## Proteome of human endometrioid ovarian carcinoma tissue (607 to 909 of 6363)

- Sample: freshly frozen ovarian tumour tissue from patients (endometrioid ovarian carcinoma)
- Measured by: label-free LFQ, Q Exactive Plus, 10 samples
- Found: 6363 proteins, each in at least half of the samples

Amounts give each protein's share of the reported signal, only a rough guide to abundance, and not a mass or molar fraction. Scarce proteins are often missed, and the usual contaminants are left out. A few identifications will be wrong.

- FH, Fumarate hydratase, mitochondrial	0.027%
- EEF1B2, Elongation factor 1-beta	0.027%
- RPL35, Large ribosomal subunit protein uL29	0.027%
- ESD, S-formylglutathione hydrolase	0.027%
- EPB41L2, Band 4.1-like protein 2	0.027%
- VAPA, Vesicle-associated membrane protein-associated protein A	0.027%
- FBXO38, F-box only protein 38	0.027%
- GART, Trifunctional purine biosynthetic protein adenosine-3	0.027%
- DYNLL2, Dynein light chain 2, cytoplasmic	0.027%
- AP2A1, AP-2 complex subunit alpha-1	0.027%
- PSAP, Prosaposin	0.027%
- EFTUD2, 116 kDa U5 small nuclear ribonucleoprotein component	0.027%
- SNRPD1, Small nuclear ribonucleoprotein Sm D1	0.027%
- USO1, General vesicular transport factor p115	0.027%
- EIF2S1, Eukaryotic translation initiation factor 2 subunit 1	0.027%
- HMGB2, High mobility group protein B2	0.027%
- APMAP, Adipocyte plasma membrane-associated protein	0.027%
- IPO5, Importin-5	0.027%
- MTCH2, Mitochondrial carrier homolog 2	0.027%
- ANXA7, Annexin A7	0.027%
- LPP, Lipoma-preferred partner	0.027%
- ESYT1, Extended synaptotagmin-1	0.027%
- PREP, Prolyl endopeptidase	0.027%
- CACYBP, Calcyclin-binding protein	0.026%
- COMT, Catechol O-methyltransferase	0.026%
- ARHGDIB, Rho GDP-dissociation inhibitor 2	0.026%
- IQGAP2, Ras GTPase-activating-like protein IQGAP2	0.026%
- DCTN1, Dynactin subunit 1	0.026%
- ETFA, Electron transfer flavoprotein subunit alpha, mitochondrial	0.026%
- ACAT1, Acetyl-CoA acetyltransferase, mitochondrial	0.026%
- KARS1, Lysine--tRNA ligase	0.026%
- FBL, rRNA 2'-O-methyltransferase fibrillarin	0.026%
- PYGL, Glycogen phosphorylase, liver form	0.026%
- PSMC5, 26S proteasome regulatory subunit 8	0.026%
- ACO1, Cytoplasmic aconitate hydratase	0.026%
- RPS21, Small ribosomal subunit protein eS21	0.026%
- NID1, Nidogen-1	0.026%
- C5, Complement C5	0.026%
- SNRPD3, Small nuclear ribonucleoprotein Sm D3	0.026%
- CORO1A, Coronin-1A	0.026%
- HRG, Histidine-rich glycoprotein	0.026%
- PSMD3, 26S proteasome non-ATPase regulatory subunit 3	0.026%
- PSMC2, 26S proteasome regulatory subunit 7	0.026%
- SYNE2, Nesprin-2	0.026%
- PDLIM1, PDZ and LIM domain protein 1	0.026%
- SUCLG2, Succinate--CoA ligase [GDP-forming] subunit beta, mitochondrial	0.026%
- COL4A1, Collagen alpha-1(IV) chain	0.026%
- CAVIN1, Caveolae-associated protein 1	0.025%
- TMPO, Lamina-associated polypeptide 2, isoform alpha	0.025%
- DDAH1, N(G),N(G)-dimethylarginine dimethylaminohydrolase 1	0.025%
- ARF4, ADP-ribosylation factor 4	0.025%
- NUCB1, Nucleobindin-1	0.025%
- IARS2, Isoleucine--tRNA ligase, mitochondrial	0.025%
- RPL13A, Large ribosomal subunit protein uL13	0.025%
- RUVBL1, RuvB-like 1	0.025%
- RPL19, Large ribosomal subunit protein eL19	0.025%
- PCYOX1, Prenylcysteine oxidase 1	0.025%
- HEATR5B, HEAT repeat-containing protein 5B	0.025%
- DSTN, Destrin	0.025%
- AGRN, Agrin	0.025%
- PML, Protein PML	0.025%
- RAB5C, Ras-related protein Rab-5C	0.025%
- LONP1, Lon protease homolog, mitochondrial	0.025%
- RPS25, Small ribosomal subunit protein eS25	0.025%
- SERPINB6, Serpin B6	0.025%
- ALDH18A1, Delta-1-pyrroline-5-carboxylate synthase	0.025%
- RAD23B, UV excision repair protein RAD23 homolog B	0.025%
- MACF1, Microtubule-actin cross-linking factor 1, isoforms 1/2/3/4/5	0.025%
- RAC2, Ras-related C3 botulinum toxin substrate 2	0.025%
- RAB10, Ras-related protein Rab-10	0.025%
- TPT1, Translationally-controlled tumor protein	0.025%
- PSMD11, 26S proteasome non-ATPase regulatory subunit 11	0.025%
- PRPF19, Pre-mRNA-processing factor 19	0.024%
- ALDH3A2, Aldehyde dehydrogenase family 3 member A2	0.024%
- CMPK1, UMP-CMP kinase	0.024%
- PDCD4, Programmed cell death protein 4	0.024%
- RPS17, Small ribosomal subunit protein eS17	0.024%
- PPL, Periplakin	0.024%
- HEXB, Beta-hexosaminidase subunit beta	0.024%
- EIF3B, Eukaryotic translation initiation factor 3 subunit B	0.024%
- AHCYL1, S-adenosylhomocysteine hydrolase-like protein 1	0.024%
- NSF, Vesicle-fusing ATPase	0.024%
- CAPZA1, F-actin-capping protein subunit alpha-1	0.024%
- RPS26/RPS26P11, Small ribosomal subunit protein eS26	0.024%
- H2AZ2/H2AZ1, Histone H2A.V	0.024%
- ADAR, Double-stranded RNA-specific adenosine deaminase	0.024%
- MARCKS, Myristoylated alanine-rich C-kinase substrate	0.024%
- MAPK1, Mitogen-activated protein kinase 1	0.024%
- GARS1, Glycine--tRNA ligase	0.024%
- G3BP1, Ras GTPase-activating protein-binding protein 1	0.024%
- OGDH, 2-oxoglutarate dehydrogenase complex component E1	0.024%
- SQOR, Sulfide:quinone oxidoreductase, mitochondrial	0.024%
- SLC25A5, ADP/ATP translocase 2	0.024%
- RCC2, Protein RCC2	0.023%
- FSCN1, Fascin	0.023%
- FTL, Ferritin light chain	0.023%
- PHGDH, D-3-phosphoglycerate dehydrogenase	0.023%
- PSMD13, 26S proteasome non-ATPase regulatory subunit 13	0.023%
- GRHPR, Glyoxylate reductase/hydroxypyruvate reductase	0.023%
- RBBP7, Histone-binding protein RBBP7	0.023%
- OTUB1, Ubiquitin thioesterase OTUB1	0.023%
- RALY, RNA-binding protein Raly	0.023%
- EIF3L, Eukaryotic translation initiation factor 3 subunit L	0.023%
- SUB1, Activated RNA polymerase II transcriptional coactivator p15	0.023%
- BCAT1, Branched-chain-amino-acid aminotransferase, cytosolic	0.023%
- RPL24, Large ribosomal subunit protein eL24	0.023%
- AZGP1, Zinc-alpha-2-glycoprotein	0.023%
- SARS1, Serine--tRNA ligase, cytoplasmic	0.023%
- LRBA, Lipopolysaccharide-responsive and beige-like anchor protein	0.023%
- PSMC6, 26S proteasome regulatory subunit 10B	0.023%
- GTF2I, General transcription factor II-I	0.023%
- TPR, Nucleoprotein TPR	0.023%
- ERGIC1, Endoplasmic reticulum-Golgi intermediate compartment protein 1	0.023%
- COL4A2, Collagen alpha-2(IV) chain	0.023%
- LAMB2, Laminin subunit beta-2	0.023%
- THRAP3, Thyroid hormone receptor-associated protein 3	0.023%
- CLTB, Clathrin light chain B	0.022%
- GPD2, Glycerol-3-phosphate dehydrogenase, mitochondrial	0.022%
- IMPDH2, Inosine-5'-monophosphate dehydrogenase 2	0.022%
- EPPK1, Epiplakin	0.022%
- FAM120A, Constitutive coactivator of PPAR-gamma-like protein 1	0.022%
- TPD52L2, Tumor protein D54	0.022%
- CLIC4, Chloride intracellular channel protein 4	0.022%
- TXNL1, Thioredoxin-like protein 1	0.022%
- TRIM25, E3 ubiquitin/ISG15 ligase TRIM25	0.022%
- USP7, Ubiquitin carboxyl-terminal hydrolase 7	0.022%
- PSMA3, Proteasome subunit alpha type-3	0.022%
- PRMT1, Protein arginine N-methyltransferase 1	0.022%
- PTGR1, Prostaglandin reductase 1	0.022%
- GATD3, Glutamine amidotransferase-like class 1 domain-containing protein 3, mitochondrial	0.022%
- LARS1, Leucine--tRNA ligase, cytoplasmic	0.022%
- APOE, Apolipoprotein E	0.022%
- DDX5, Probable ATP-dependent RNA helicase DDX5	0.022%
- FKBP3, Peptidyl-prolyl cis-trans isomerase FKBP3	0.022%
- SRP14, Signal recognition particle 14 kDa protein	0.022%
- PSMC4, 26S proteasome regulatory subunit 6B	0.022%
- CBX3, Chromobox protein homolog 3	0.022%
- MARS1, Methionine--tRNA ligase, cytoplasmic	0.022%
- RPL26, Large ribosomal subunit protein uL24	0.022%
- ACTR1A, Alpha-centractin	0.022%
- AEBP1, Adipocyte enhancer-binding protein 1	0.022%
- CNN2, Calponin-2	0.022%
- VPS13C, Intermembrane lipid transfer protein VPS13C	0.022%
- GLOD4, Glyoxalase domain-containing protein 4	0.022%
- RNASET2, Ribonuclease T2	0.022%
- RANBP2, E3 SUMO-protein ligase RanBP2	0.022%
- TICAM2/TMED7, TIR domain-containing adapter molecule 2	0.021%
- LAMA4, Laminin subunit alpha-4	0.021%
- PGRMC1, Membrane-associated progesterone receptor component 1	0.021%
- SF3B2, Splicing factor 3B subunit 2	0.021%
- NDUFV1, NADH dehydrogenase [ubiquinone] flavoprotein 1, mitochondrial	0.021%
- CHD4, Chromodomain-helicase-DNA-binding protein 4	0.021%
- EML4, Echinoderm microtubule-associated protein-like 4	0.021%
- S100A4, Protein S100-A4	0.021%
- ATP5PD, ATP synthase peripheral stalk subunit d, mitochondrial	0.021%
- GSPT1, Eukaryotic peptide chain release factor GTP-binding subunit ERF3A	0.021%
- DKC1, H/ACA ribonucleoprotein complex subunit DKC1	0.021%
- CYFIP1, Cytoplasmic FMR1-interacting protein 1	0.021%
- RPL35A, Large ribosomal subunit protein eL33	0.021%
- CTSZ, Cathepsin Z	0.021%
- NPC2, NPC intracellular cholesterol transporter 2	0.021%
- DYNC1I2, Cytoplasmic dynein 1 intermediate chain 2	0.021%
- CDH1, Cadherin-1	0.021%
- PSMA2, Proteasome subunit alpha type-2	0.021%
- HSD17B12, Very-long-chain 3-oxoacyl-CoA reductase	0.021%
- TARS1, Threonine--tRNA ligase 1, cytoplasmic	0.021%
- STAT3, Signal transducer and activator of transcription 3	0.021%
- TMED9, Transmembrane emp24 domain-containing protein 9	0.021%
- SRSF2, Serine/arginine-rich splicing factor 2	0.021%
- DDT/DDTL, D-dopachrome decarboxylase	0.021%
- PDIA5, Protein disulfide-isomerase A5	0.021%
- FDPS, Farnesyl pyrophosphate synthase	0.021%
- PSMC3, 26S proteasome regulatory subunit 6A	0.021%
- SRI, Sorcin	0.021%
- FTH1, Ferritin heavy chain	0.021%
- HLA-DRB1, HLA class II histocompatibility antigen, DRB1 beta chain	0.021%
- GAA, Lysosomal alpha-glucosidase	0.021%
- LYZ, Lysozyme C	0.02%
- HNRNPAB, Heterogeneous nuclear ribonucleoprotein A/B	0.02%
- AP1B1, AP-1 complex subunit beta-1	0.02%
- BANF1, Barrier-to-autointegration factor	0.02%
- TNXB, Tenascin-X	0.02%
- USP14, Ubiquitin carboxyl-terminal hydrolase 14	0.02%
- SEC23B, Protein transport protein Sec23B	0.02%
- RCN2, Reticulocalbin-2	0.02%
- TKFC, Triokinase/FMN cyclase	0.02%
- SCP2, Sterol carrier protein 2	0.02%
- ECH1, Delta(3,5)-Delta(2,4)-dienoyl-CoA isomerase, mitochondrial	0.02%
- TYMP, Thymidine phosphorylase	0.02%
- HSPH1, Heat shock protein 105 kDa	0.02%
- HNRNPH2, Heterogeneous nuclear ribonucleoprotein H2	0.02%
- BASP1, Brain acid soluble protein 1	0.02%
- GOT1, Aspartate aminotransferase, cytoplasmic	0.02%
- PSMD6, 26S proteasome non-ATPase regulatory subunit 6	0.02%
- ZYX, Zyxin	0.02%
- MAOB, Amine oxidase [flavin-containing] B	0.02%
- TSN, Translin	0.02%
- SHMT2, Serine hydroxymethyltransferase, mitochondrial	0.02%
- TRAP1, Heat shock protein 75 kDa, mitochondrial	0.02%
- FARSB, Phenylalanine--tRNA ligase beta subunit	0.02%
- LAMP1, Lysosome-associated membrane glycoprotein 1	0.019%
- RPL36, Large ribosomal subunit protein eL36	0.019%
- SNRPD2, Small nuclear ribonucleoprotein Sm D2	0.019%
- GOLGB1, Golgin subfamily B member 1	0.019%
- COBL, Protein cordon-bleu	0.019%
- PDLIM5, PDZ and LIM domain protein 5	0.019%
- HNRNPA0, Heterogeneous nuclear ribonucleoprotein A0	0.019%
- MLEC, Malectin	0.019%
- PGLS, 6-phosphogluconolactonase	0.019%
- NME1, Nucleoside diphosphate kinase A	0.019%
- SEC13, Protein SEC13 homolog	0.019%
- SF3A1, Splicing factor 3A subunit 1	0.019%
- NUTF2, Nuclear transport factor 2	0.019%
- CAV1, Caveolin-1	0.019%
- PSMB4, Proteasome subunit beta type-4	0.019%
- DDX6, Probable ATP-dependent RNA helicase DDX6	0.019%
- RPS14, Small ribosomal subunit protein uS11	0.019%
- PDHB, Pyruvate dehydrogenase E1 component subunit beta, mitochondrial	0.019%
- APRT, Adenine phosphoribosyltransferase	0.019%
- AK1, Adenylate kinase isoenzyme 1	0.019%
- NUDC, Nuclear migration protein nudC	0.019%
- SH3BGRL, Adapter SH3BGRL	0.019%
- PSMC1, 26S proteasome regulatory subunit 4	0.019%
- UBA6, Ubiquitin-like modifier-activating enzyme 6	0.019%
- DSG2, Desmoglein-2	0.019%
- MTAP, S-methyl-5'-thioadenosine phosphorylase	0.019%
- CPNE3, Copine-3	0.019%
- SERPINA5, Plasma serine protease inhibitor	0.019%
- CD2AP, CD2-associated protein	0.019%
- DEK, Protein DEK	0.019%
- PSMB2, Proteasome subunit beta type-2	0.019%
- NAP1L4, Nucleosome assembly protein 1-like 4	0.019%
- PRKAR2A, cAMP-dependent protein kinase type II-alpha regulatory subunit	0.019%
- MTDH, Protein LYRIC	0.018%
- CPNE1, Copine-1	0.018%
- COPE, Coatomer subunit epsilon	0.018%
- IFI16, Gamma-interferon-inducible protein 16	0.018%
- EFEMP1, EGF-containing fibulin-like extracellular matrix protein 1	0.018%
- DNM1L, Dynamin-1-like protein	0.018%
- ABHD14B, Putative protein-lysine deacylase ABHD14B	0.018%
- RTRAF, RNA transcription, translation and transport factor protein	0.018%
- U2AF2, Splicing factor U2AF 65 kDa subunit	0.018%
- CELSR1, Cadherin EGF LAG seven-pass G-type receptor 1	0.018%
- HNRNPDL, Heterogeneous nuclear ribonucleoprotein D-like	0.018%
- TST, Thiosulfate sulfurtransferase	0.018%
- ATP2B4, Plasma membrane calcium-transporting ATPase 4	0.018%
- DNPEP, Aspartyl aminopeptidase	0.018%
- EIF3E, Eukaryotic translation initiation factor 3 subunit E	0.018%
- UBE2L3, Ubiquitin-conjugating enzyme E2 L3	0.018%
- TOP2B, DNA topoisomerase 2-beta	0.018%
- ITGA6, Integrin alpha-6	0.018%
- ETFB, Electron transfer flavoprotein subunit beta	0.018%
- PAFAH1B1, Platelet-activating factor acetylhydrolase IB subunit beta	0.018%
- STT3A, Dolichyl-diphosphooligosaccharide--protein glycosyltransferase subunit STT3A	0.018%
- DCTN2, Dynactin subunit 2	0.018%
- CFI, Complement factor I	0.018%
- PHACTR2, Phosphatase and actin regulator 2	0.018%
- MAT2A, S-adenosylmethionine synthase isoform type-2	0.018%
- ALDOC, Fructose-bisphosphate aldolase C	0.018%
- MAOA, Amine oxidase [flavin-containing] A	0.018%
- ILK, Scaffold protein ILK	0.018%
- PSMD5, 26S proteasome non-ATPase regulatory subunit 5	0.018%
- SEPTIN11, Septin-11	0.018%
- PKP2, Plakophilin-2	0.018%
- LYPLA1, Acyl-protein thioesterase 1	0.018%
- NDRG1, Protein NDRG1	0.018%
- FLOT1, Flotillin-1	0.017%
- XPNPEP1, Xaa-Pro aminopeptidase 1	0.017%
- NAP1L1, Nucleosome assembly protein 1-like 1	0.017%
- PALLD, Palladin	0.017%
- ARPC5, Actin-related protein 2/3 complex subunit 5	0.017%
- PDXK, Pyridoxal kinase	0.017%
- TOMM70, Mitochondrial import receptor subunit TOM70	0.017%
- DNM2, Dynamin-2	0.017%
- AP2M1, AP-2 complex subunit mu	0.017%
- FHL2, Four and a half LIM domains protein 2	0.017%
- HNRNPH3, Heterogeneous nuclear ribonucleoprotein H3	0.017%
- RANBP1, Ran-specific GTPase-activating protein	0.017%
- AGT, Angiotensinogen	0.017%
- EHD1, EH domain-containing protein 1	0.017%
- SNX2, Sorting nexin-2	0.017%
- CORO1C, Coronin-1C	0.017%
- EPCAM, Epithelial cell adhesion molecule	0.017%
- SURF4, Surfeit locus protein 4	0.017%
- C7, Complement component C7	0.017%
- NAPA, Alpha-soluble NSF attachment protein	0.017%
- IGKV2-40/IGKV2D-40, Immunoglobulin kappa variable 2-40	0.017%
- AK3, GTP:AMP phosphotransferase AK3, mitochondrial	0.017%
- TWF1, Twinfilin-1	0.017%
- CPT2, Carnitine O-palmitoyltransferase 2, mitochondrial	0.017%
- SRSF6, Serine/arginine-rich splicing factor 6	0.017%
- HNRNPUL1, Heterogeneous nuclear ribonucleoprotein U-like protein 1	0.017%
- SMARCA4, SWI/SNF-related matrix-associated actin-dependent regulator of chromatin subfamily A member 4	0.017%
- ATP6V1B2, V-type proton ATPase subunit B, brain isoform	0.017%
- PSMB8, Proteasome subunit beta type-8	0.017%
- FERMT2, Fermitin family homolog 2	0.017%
- UBR4, E3 ubiquitin-protein ligase UBR4	0.017%
- POR, NADPH--cytochrome P450 reductase	0.017%
- MCCC2, Methylcrotonoyl-CoA carboxylase beta chain, mitochondrial	0.017%
- TES, Testin	0.017%
- UPF1, Regulator of nonsense transcripts 1	0.017%
- SUCLA2, Succinate--CoA ligase [ADP-forming] subunit beta, mitochondrial	0.017%
- ALCAM, CD166 antigen	0.017%